# Proteins in laser-microdissected tumour cell areas from human HR+ HER2- breast cancer biopsies (rows 1–294 of 3234)

Tumour-rich regions of formalin-fixed, paraffin-embedded biopsies from patients with hormone-receptor-positive, HER2-negative breast cancer were laser-microdissected and analysed by label-free proteomics. Biopsies were taken before treatment with the CDK4/6 inhibitor palbociclib plus hormone therapy (fulvestrant, an oestrogen receptor degrader) and again after the disease progressed, when relapses were sampled from metastases in various organs. This page pools both time points.

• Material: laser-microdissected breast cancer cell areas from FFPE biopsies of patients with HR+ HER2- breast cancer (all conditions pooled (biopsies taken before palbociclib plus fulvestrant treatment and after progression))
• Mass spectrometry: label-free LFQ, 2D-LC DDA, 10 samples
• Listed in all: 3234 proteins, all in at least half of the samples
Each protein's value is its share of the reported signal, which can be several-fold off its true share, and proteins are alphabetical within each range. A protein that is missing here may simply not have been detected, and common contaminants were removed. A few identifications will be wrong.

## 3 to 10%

| gene | protein id | description |
| --- | --- | --- |
| ACTB/ACTG1 | P60709 | Actin, cytoplasmic 1 |

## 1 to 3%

| symbol | protein id | description |
| --- | --- | --- |
| ALB | P02768 | Albumin |
| COL6A3 | P12111 | Collagen alpha-3(VI) chain |
| FASN | P49327 | Fatty acid synthase |
| GAPDH | P04406 | Glyceraldehyde-3-phosphate dehydrogenase |
| H2AC20/H2AC18 | Q16777 | Histone H2A type 2-C |
| H2BC13/H2BC14/H2BC15/… | Q99880 | Histone H2B type 1-L |
| H4C1 | P62805 | Histone H4 |
| KRT19 | P08727 | Keratin, type I cytoskeletal 19 |
| KRT8 | P05787 | Keratin, type II cytoskeletal 8 |
| MYH9 | P35579 | Myosin-9 |
| TUBA1C | Q9BQE3 | Tubulin alpha-1C chain |
| TUBB4B | P68371 | Tubulin beta-4B chain |
| VIM | P08670 | Vimentin |

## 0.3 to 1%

| symbol | protein id | protein |
| --- | --- | --- |
| ACTN1 | P12814 | Alpha-actinin-1 |
| ACTN4 | O43707 | Alpha-actinin-4 |
| AGR2 | O95994 | Anterior gradient protein 2 homolog |
| AHNAK | Q09666 | Neuroblast differentiation-associated protein AHNAK |
| ALDOA | P04075 | Fructose-bisphosphate aldolase A |
| ANXA2/ANXA2P2 | P07355 | Annexin A2 |
| ATP5F1A | P25705 | ATP synthase F(1) complex subunit alpha, mitochondrial |
| ATP5F1B | P06576 | ATP synthase F(1) complex subunit beta, mitochondrial |
| CLTC | Q00610 | Clathrin heavy chain 1 |
| COL1A1 | P02452 | Collagen alpha-1(I) chain |
| COL1A2 | P08123 | Collagen alpha-2(I) chain |
| COL6A1 | P12109 | Collagen alpha-1(VI) chain |
| COL6A2 | P12110 | Collagen alpha-2(VI) chain |
| EEF1A1/EEF1A1P5 | P68104 | Elongation factor 1-alpha 1 |
| EEF2 | P13639 | Elongation factor 2 |
| ENO1 | P06733 | Alpha-enolase |
| FBN1 | P35555 | Fibrillin-1 |
| FLNA | P21333 | Filamin-A |
| FLNB | O75369 | Filamin-B |
| FN1 | P02751 | Fibronectin |
| H1-4/H1-2/H1-3 | P10412 | Histone H1.4 |
| H3-3A | P84243 | Histone H3.3 |
| HBA1 | P69905 | Hemoglobin subunit alpha |
| HBB | P68871 | Hemoglobin subunit beta |
| HNRNPA2B1 | P22626 | Heterogeneous nuclear ribonucleoproteins A2/B1 |
| HNRNPK | P61978 | Heterogeneous nuclear ribonucleoprotein K |
| HSP90AA1 | P07900 | Heat shock protein HSP 90-alpha |
| HSP90AB1 | P08238 | Heat shock protein HSP 90-beta |
| HSP90B1 | P14625 | Endoplasmin |
| HSPA1B/HSPA1A | P0DMV9 | Heat shock 70 kDa protein 1B |
| HSPA5 | P11021 | Endoplasmic reticulum chaperone BiP |
| HSPA8 | P11142 | Heat shock cognate 71 kDa protein |
| HSPB1 | P04792 | Heat shock protein beta-1 |
| HSPD1 | P10809 | 60 kDa heat shock protein, mitochondrial |
| KRT18 | P05783 | Keratin, type I cytoskeletal 18 |
| KRT7 | P08729 | Keratin, type II cytoskeletal 7 |
| LMNA | P02545 | Prelamin-A/C |
| NEDD9 | Q14511 | Enhancer of filamentation 1 |
| PDIA3 | P30101 | Protein disulfide-isomerase A3 |
| PGK1 | P00558 | Phosphoglycerate kinase 1 |
| PKM | P14618 | Pyruvate kinase PKM |
| PLEC | Q15149 | Plectin |
| POSTN | Q15063 | Periostin |
| PPIA | P62937 | Peptidyl-prolyl cis-trans isomerase A |
| RPS27A/UBA52/UBB/… | P62979 | Ubiquitin-ribosomal protein eS31 fusion protein |
| SPTBN1 | Q01082 | Spectrin beta chain, non-erythrocytic 1 |
| TPM4 | P67936 | Tropomyosin alpha-4 chain |
| YWHAZ | P63104 | 14-3-3 protein zeta/delta |

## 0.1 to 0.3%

| gene name | protein id | protein |
| --- | --- | --- |
| ANXA1 | P04083 | Annexin A1 |
| ANXA5 | P08758 | Annexin A5 |
| ANXA6 | P08133 | Annexin A6 |
| APOA1 | P02647 | Apolipoprotein A-I |
| ARF1/ARF3 | P84077 | ADP-ribosylation factor 1 |
| BGN | P21810 | Biglycan |
| C3 | P01024 | Complement C3 |
| CALM3/CALM2/CALM1 | P0DP25 | Calmodulin-3 |
| CANX | P27824 | Calnexin |
| CFL1 | P23528 | Cofilin-1 |
| COL12A1 | Q99715 | Collagen alpha-1(XII) chain |
| COL14A1 | Q05707 | Collagen alpha-1(XIV) chain |
| COL2A1 | P02458 | Collagen alpha-1(II) chain |
| CTSD | P07339 | Cathepsin D |
| DDX17 | Q92841 | Probable ATP-dependent RNA helicase DDX17 |
| DHX9 | Q08211 | ATP-dependent RNA helicase A |
| DSP | P15924 | Desmoplakin |
| DYNC1H1 | Q14204 | Cytoplasmic dynein 1 heavy chain 1 |
| EEF1G | P26641 | Elongation factor 1-gamma |
| EIF4A1 | P60842 | Eukaryotic initiation factor 4A-I |
| FGA | P02671 | Fibrinogen alpha chain |
| FGB | P02675 | Fibrinogen beta chain |
| FGG | P02679 | Fibrinogen gamma chain |
| FTL | P02792 | Ferritin light chain |
| GANAB | Q14697 | Neutral alpha-glucosidase AB |
| GDI2 | P50395 | Rab GDP dissociation inhibitor beta |
| GOLGB1 | Q14789 | Golgin subfamily B member 1 |
| GPI | P06744 | Glucose-6-phosphate isomerase |
| GSN | P06396 | Gelsolin |
| HNRNPA1/HNRNPA1L2 | P09651 | Heterogeneous nuclear ribonucleoprotein A1 |
| HNRNPA3 | P51991 | Heterogeneous nuclear ribonucleoprotein A3 |
| HNRNPC | P07910 | Heterogeneous nuclear ribonucleoproteins C1/C2 |
| HNRNPD | Q14103 | Heterogeneous nuclear ribonucleoprotein D0 |
| HNRNPF | P52597 | Heterogeneous nuclear ribonucleoprotein F |
| HNRNPM | P52272 | Heterogeneous nuclear ribonucleoprotein M |
| HNRNPU | Q00839 | Heterogeneous nuclear ribonucleoprotein U |
| HSPA9 | P38646 | Stress-70 protein, mitochondrial |
| HSPE1 | P61604 | 10 kDa heat shock protein, mitochondrial |
| HSPG2 | P98160 | Basement membrane-specific heparan sulfate proteoglycan core protein |
| IDH2 | P48735 | Isocitrate dehydrogenase [NADP], mitochondrial |
| IGHA1 | P01876 | Immunoglobulin heavy constant alpha 1 |
| IGHG1 | P0DOX5 | Immunoglobulin gamma-1 heavy chain |
| IQGAP1 | P46940 | Ras GTPase-activating-like protein IQGAP1 |
| LDHA | P00338 | L-lactate dehydrogenase A chain |
| LGALS1 | P09382 | Galectin-1 |
| LMNB1 | P20700 | Lamin-B1 |
| LUM | P51884 | Lumican |
| MDH2 | P40926 | Malate dehydrogenase, mitochondrial |
| MIF | P14174 | Macrophage migration inhibitory factor |
| MSN | P26038 | Moesin |
| MYH11 | P35749 | Myosin-11 |
| MYL12A/MYL12B | P19105 | Myosin regulatory light chain 12A |
| MYL6 | P60660 | Myosin light polypeptide 6 |
| NCL | P19338 | Nucleolin |
| NME1 | P15531 | Nucleoside diphosphate kinase A |
| NONO | Q15233 | Non-POU domain-containing octamer-binding protein |
| NPM1 | P06748 | Nucleophosmin |
| P0DOX7 | P0DOX7 | Immunoglobulin kappa light chain |
| P4HB | P07237 | Protein disulfide-isomerase |
| PCBP1 | Q15365 | Poly(rC)-binding protein 1 |
| PDIA6 | Q15084 | Protein disulfide-isomerase A6 |
| PEBP1 | P30086 | Phosphatidylethanolamine-binding protein 1 |
| PFN1 | P07737 | Profilin-1 |
| PPIB | P23284 | Peptidyl-prolyl cis-trans isomerase B |
| PRDX1 | Q06830 | Peroxiredoxin-1 |
| PRDX6 | P30041 | Peroxiredoxin-6 |
| PRKDC | P78527 | DNA-dependent protein kinase catalytic subunit |
| RPL4 | P36578 | Large ribosomal subunit protein uL4 |
| RPN1 | P04843 | Dolichyl-diphosphooligosaccharide--protein glycosyltransferase subunit 1 |
| RPS3 | P23396 | Small ribosomal subunit protein uS3 |
| RPS8 | P62241 | Small ribosomal subunit protein eS8 |
| RPSA | P08865 | Small ribosomal subunit protein uS2 |
| SERPINH1 | P50454 | Serpin H1 |
| SPTAN1 | Q13813 | Spectrin alpha chain, non-erythrocytic 1 |
| TAGLN2 | P37802 | Transgelin-2 |
| TF | P02787 | Serotransferrin |
| TGFBI | Q15582 | Transforming growth factor-beta-induced protein ig-h3 |
| TKT | P29401 | Transketolase |
| TLN1 | Q9Y490 | Talin-1 |
| TNC | P24821 | Tenascin |
| TPI1 | P60174 | Triosephosphate isomerase |
| TUBA4A | P68366 | Tubulin alpha-4A chain |
| TUBB | P07437 | Tubulin beta chain |
| TUFM | P49411 | Elongation factor Tu, mitochondrial |
| UBA1 | P22314 | Ubiquitin-like modifier-activating enzyme 1 |
| VCL | P18206 | Vinculin |
| VCP | P55072 | Transitional endoplasmic reticulum ATPase |
| XRCC6 | P12956 | X-ray repair cross-complementing protein 6 |
| YWHAE | P62258 | 14-3-3 protein epsilon |

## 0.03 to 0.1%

| symbol | protein id | name |
| --- | --- | --- |
| ACO2 | Q99798 | Aconitate hydratase, mitochondrial |
| ACTR3 | P61158 | Actin-related protein 3 |
| AHCY | P23526 | Adenosylhomocysteinase |
| ALDOC | P09972 | Fructose-bisphosphate aldolase C |
| ANXA4 | P09525 | Annexin A4 |
| ARHGDIA | P52565 | Rho GDP-dissociation inhibitor 1 |
| ATIC | P31939 | Bifunctional purine biosynthesis protein ATIC |
| ATP1A1 | P05023 | Sodium/potassium-transporting ATPase subunit alpha-1 |
| ATP2A2 | P16615 | Sarcoplasmic/endoplasmic reticulum calcium ATPase 2 |
| C4B | P0C0L5 | Complement C4-B |
| CALD1 | Q05682 | Caldesmon |
| CALR | P27797 | Calreticulin |
| CAND1 | Q86VP6 | Cullin-associated NEDD8-dissociated protein 1 |
| CAP1 | Q01518 | Adenylyl cyclase-associated protein 1 |
| CCT2 | P78371 | T-complex protein 1 subunit beta |
| CCT3 | P49368 | T-complex protein 1 subunit gamma |
| CCT4 | P50991 | T-complex protein 1 subunit delta |
| CCT6A | P40227 | T-complex protein 1 subunit zeta |
| CCT8 | P50990 | T-complex protein 1 subunit theta |
| CKAP4 | Q07065 | Cytoskeleton-associated protein 4 |
| CLIC1 | O00299 | Chloride intracellular channel protein 1 |
| COPA | P53621 | Coatomer subunit alpha |
| COPB1 | P53618 | Coatomer subunit beta |
| CS | O75390 | Citrate synthase, mitochondrial |
| DCN | P07585 | Decorin |
| DDOST | P39656 | Dolichyl-diphosphooligosaccharide--protein glycosyltransferase 48 kDa subunit |
| DDX39B | Q13838 | Spliceosome RNA helicase DDX39B |
| EEF1D | P29692 | Elongation factor 1-delta |
| EIF5A/EIF5AL1 | P63241 | Eukaryotic translation initiation factor 5A-1 |
| EPHX1 | P07099 | Epoxide hydrolase 1 |
| EPPK1 | P58107 | Epiplakin |
| FKBP4 | Q02790 | Peptidyl-prolyl cis-trans isomerase FKBP4 |
| GLUD1/GLUD2 | P00367 | Glutamate dehydrogenase 1, mitochondrial |
| H1-5 | P16401 | Histone H1.5 |
| H2AZ2/H2AZ1 | Q71UI9 | Histone H2A.V |
| HADHA | P40939 | Trifunctional enzyme subunit alpha, mitochondrial |
| HDGF | P51858 | Hepatoma-derived growth factor |
| HDLBP | Q00341 | Vigilin |
| HK1 | P19367 | Hexokinase-1 |
| HMGB1/HMGB1P1 | P09429 | High mobility group protein B1 |
| HNRNPH1 | P31943 | Heterogeneous nuclear ribonucleoprotein H |
| HNRNPL | P14866 | Heterogeneous nuclear ribonucleoprotein L |
| HNRNPR | O43390 | Heterogeneous nuclear ribonucleoprotein R |
| HP/HPR | P00738 | Haptoglobin |
| HPX | P02790 | Hemopexin |
| HSD17B10 | Q99714 | 3-hydroxyacyl-CoA dehydrogenase type-2 |
| HSPA4 | P34932 | Heat shock 70 kDa protein 4 |
| HYOU1 | Q9Y4L1 | Hypoxia up-regulated protein 1 |
| IGHG2 | P01859 | Immunoglobulin heavy constant gamma 2 |
| IGLC3/IGLC2/IGLC6/… | P0DOY3 | Immunoglobulin lambda constant 3 |
| ILF2 | Q12905 | Interleukin enhancer-binding factor 2 |
| ILF3 | Q12906 | Interleukin enhancer-binding factor 3 |
| IMMT | Q16891 | MICOS complex subunit MIC60 |
| JUP | P14923 | Junction plakoglobin |
| KHSRP | Q92945 | Far upstream element-binding protein 2 |
| KPNB1 | Q14974 | Importin subunit beta-1 |
| LAP3 | P28838 | Cytosol aminopeptidase |
| LCP1 | P13796 | Plastin-2 |
| LDHB | P07195 | L-lactate dehydrogenase B chain |
| LGALS3BP | Q08380 | Galectin-3-binding protein |
| LMNB2 | Q03252 | Lamin-B2 |
| LRPPRC | P42704 | Leucine-rich PPR motif-containing protein, mitochondrial |
| MACROH2A1 | O75367 | Core histone macro-H2A.1 |
| MAP4 | P27816 | Microtubule-associated protein 4 |
| MATR3 | P43243 | Matrin-3 |
| MDH1 | P40925 | Malate dehydrogenase, cytoplasmic |
| MT-CO2 | P00403 | Cytochrome c oxidase subunit 2 |
| MVP | Q14764 | Major vault protein |
| MYH14 | Q7Z406 | Myosin-14 |
| NHERF1 | O14745 | Na(+)/H(+) exchange regulatory cofactor NHE-RF1 |
| NUMA1 | Q14980 | Nuclear mitotic apparatus protein 1 |
| OGN | P20774 | Mimecan |
| PABPC1 | P11940 | Polyadenylate-binding protein 1 |
| PARK7 | Q99497 | Parkinson disease protein 7 |
| PARP1 | P09874 | Poly [ADP-ribose] polymerase 1 |
| PDCD6IP | Q8WUM4 | Programmed cell death 6-interacting protein |
| PDIA4 | P13667 | Protein disulfide-isomerase A4 |
| PDXDC1 | Q6P996 | Pyridoxal-dependent decarboxylase domain-containing protein 1 |
| PGD | P52209 | 6-phosphogluconate dehydrogenase, decarboxylating |
| PHB1 | P35232 | Prohibitin 1 |
| PHB2 | Q99623 | Prohibitin-2 |
| PRDX2 | P32119 | Peroxiredoxin-2 |
| PRDX3 | P30048 | Thioredoxin-dependent peroxide reductase, mitochondrial |
| PRDX5 | P30044 | Peroxiredoxin-5, mitochondrial |
| PRELP | P51888 | Prolargin |
| PRKCSH | P14314 | Glucosidase 2 subunit beta |
| PSAP | P07602 | Prosaposin |
| PSME1 | Q06323 | Proteasome activator complex subunit 1 |
| PTBP1 | P26599 | Polypyrimidine tract-binding protein 1 |
| RAB11B | Q15907 | Ras-related protein Rab-11B |
| RAB1A | P62820 | Ras-related protein Rab-1A |
| RAB2A/RAB2B | P61019 | Ras-related protein Rab-2A |
| RAB7A | P51149 | Ras-related protein Rab-7a |
| RACK1 | P63244 | Small ribosomal subunit protein RACK1 |
| RPL10A | P62906 | Large ribosomal subunit protein uL1 |
| RPL12 | P30050 | Large ribosomal subunit protein uL11 |
| RPL13 | P26373 | Large ribosomal subunit protein eL13 |
| RPL17 | P18621 | Large ribosomal subunit protein uL22 |
| RPL18 | Q07020 | Large ribosomal subunit protein eL18 |
| RPL23 | P62829 | Large ribosomal subunit protein uL14 |
| RPL3 | P39023 | Large ribosomal subunit protein uL3 |
| RPL6 | Q02878 | Large ribosomal subunit protein eL6 |
| RPL7 | P18124 | Large ribosomal subunit protein uL30 |
| RPL7A | P62424 | Large ribosomal subunit protein eL8 |
| RPLP0/RPLP0P6 | P05388 | Large ribosomal subunit protein uL10 |
| RPLP2 | P05387 | Large ribosomal subunit protein P2 |
| RPN2 | P04844 | Dolichyl-diphosphooligosaccharide--protein glycosyltransferase subunit 2 |
| RPS13 | P62277 | Small ribosomal subunit protein uS15 |
| RPS16 | P62249 | Small ribosomal subunit protein uS9 |
| RPS2 | P15880 | Small ribosomal subunit protein uS5 |
| RPS20 | P60866 | Small ribosomal subunit protein uS10 |
| RPS28 | P62857 | Small ribosomal subunit protein eS28 |
| RPS3A | P61247 | Small ribosomal subunit protein eS1 |
| RPS4X/RPS4Y2 | P62701 | Small ribosomal subunit protein eS4, X isoform |
| RPS6 | P62753 | Small ribosomal subunit protein eS6 |
| RPS7 | P62081 | Small ribosomal subunit protein eS7 |
| RPS9 | P46781 | Small ribosomal subunit protein uS4 |
| RRBP1 | Q9P2E9 | Ribosome-binding protein 1 |
| RUVBL2 | Q9Y230 | RuvB-like 2 |
| S100A11 | P31949 | Protein S100-A11 |
| SELENBP1 | Q13228 | Methanethiol oxidase |
| SEPTIN7 | Q16181 | Septin-7 |
| SERPINA1 | P01009 | Alpha-1-antitrypsin |
| SET/SETSIP | Q01105 | Protein SET |
| SFPQ | P23246 | Splicing factor, proline- and glutamine-rich |
| SLC25A6 | P12236 | ADP/ATP translocase 3 |
| SND1 | Q7KZF4 | Staphylococcal nuclease domain-containing protein 1 |
| SRSF3 | P84103 | Serine/arginine-rich splicing factor 3 |
| STIP1 | P31948 | Stress-induced-phosphoprotein 1 |
| SUB1 | P53999 | Activated RNA polymerase II transcriptional coactivator p15 |
| TAGLN | Q01995 | Transgelin |
| TPM3 | P06753 | Tropomyosin alpha-3 chain |
| TRAP1 | Q12931 | Heat shock protein 75 kDa, mitochondrial |
| TRIM28 | Q13263 | Transcription intermediary factor 1-beta |
| TXN | P10599 | Thioredoxin |
| UGDH | O60701 | UDP-glucose 6-dehydrogenase |
| UQCRC1 | P31930 | Cytochrome b-c1 complex subunit 1, mitochondrial |
| UQCRC2 | P22695 | Cytochrome b-c1 complex subunit 2, mitochondrial |
| VCAN | P13611 | Versican core protein |
| VDAC1 | P21796 | Non-selective voltage-gated ion channel VDAC1 |
| VDAC2 | P45880 | Non-selective voltage-gated ion channel VDAC2 |
| XRCC5 | P13010 | X-ray repair cross-complementing protein 5 |
| YWHAB | P31946 | 14-3-3 protein beta/alpha |

Luminal epithelial markers such as keratins 8, 18, 19 and 7 and AGR2 rank high alongside fatty acid synthase, which fits luminal breast cancer cells. However, collagen alpha-3(VI) outranks keratins 8 and 19, and vimentin ranks level with keratin 8. With other collagens, periostin and fibrillin-1 also abundant, a substantial amount of stroma was captured despite microdissection, and albumin and haemoglobins come from blood in the tissue. Post-progression biopsies came from metastases in different organs, so some proteins may reflect the host tissue rather than the tumour. The ten samples are paired biopsies from only five patients, taken before treatment and after progression.